PE 37:5

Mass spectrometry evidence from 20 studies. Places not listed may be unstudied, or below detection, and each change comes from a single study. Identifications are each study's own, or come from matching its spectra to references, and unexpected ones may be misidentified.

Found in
- liver (Mus musculus) — 4 studies
- blood plasma (Homo sapiens) — 3 studies
- kidney (Mus musculus) — 3 studies
- sciatic nerve (Mus musculus) — 3 studies
- Huh-7 Lok cells (Homo sapiens) — 2 studies
- blood plasma (Mus musculus) — 2 studies
- skeletal muscle (Mus musculus) — 2 studies
- Huh7 cells (Homo sapiens) — 1 study
- skeletal muscle (Homo sapiens) — 1 study
- muscle (Homo sapiens) — 1 study
- prostate (Homo sapiens) — 1 study
- umbilical cord blood plasma (Homo sapiens) — 1 study
- cord blood plasma (Homo sapiens) — 1 study
- adrenal gland (Mus musculus) — 1 study
- retina (Mus musculus) — 1 study
- dorsal root ganglion (Mus musculus) — 1 study
- macrophages (Mus musculus) — 1 study
- epididymal adipose tissue (Mus musculus) — 1 study
- cerebral cortex (Mus musculus) — 1 study
- distal colon (Rattus norvegicus) — 1 study
- colon (Rattus norvegicus) — 1 study
- intestinal neoplasm (Rattus norvegicus) — 1 study

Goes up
- blood plasma of male C57BL/6 mice | high-fat diet vs control diet, at 16 weeks | 2.7× (n=10)
- cerebral cortex of male C57BL/6J mice | aged (112 weeks) vs young (8 weeks) | 1.7× (n=5)
- colon of rats | fish oil vs no fish oil, both with AOM | 2.3× (n=3)
- distal colon of rats | fish oil vs no fish oil, with tumor | 2.6× (n=3)
- kidney of 8-10 week old male C57BL/6J mice | Fads2 knockout vs wild type | 3.1× (n=3)
- liver of 8-10 week old male C57BL/6J mice | Fads2 knockout vs wild type | 2.1× (n=3)

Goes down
- femoral muscle of male C57BL/6J mice | aged (112 weeks) vs young (8 weeks) | 2.8× (n=5)